OARD1 – O-acyl-ADP-ribose deacylase 1, Sus scrofa

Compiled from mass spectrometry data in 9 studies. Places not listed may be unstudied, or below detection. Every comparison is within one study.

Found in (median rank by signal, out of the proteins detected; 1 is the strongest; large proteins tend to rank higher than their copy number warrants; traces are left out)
- ileum [rank 1600 of 3300 (1 study)]
- lung [rank 2700 of 6100 (1 study)]
- pancreatic ductal organoids [rank 3300 of 8300 (1 study)]
- pancreas [rank 3100 of 6500 (2 studies, 2700 to 3500)]
- pituitary gland [rank 3300 of 6400 (1 study)]
- liver [rank 3300 of 5600 (1 study)]
- right ventricle [rank 3500 of 5000 (1 study)]
- left atrium [rank 3600 of 5200 (1 study)]

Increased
- longissimus dorsi muscle of large-body Lijiang pigs; 6 months vs 0 months old, large-body Lijiang pigs: 3.4-fold (n=3)
- longissimus dorsi muscle of small-body Lijiang pigs; 6 months vs 0 months old, small-body Lijiang pigs: 4.8-fold (n=3)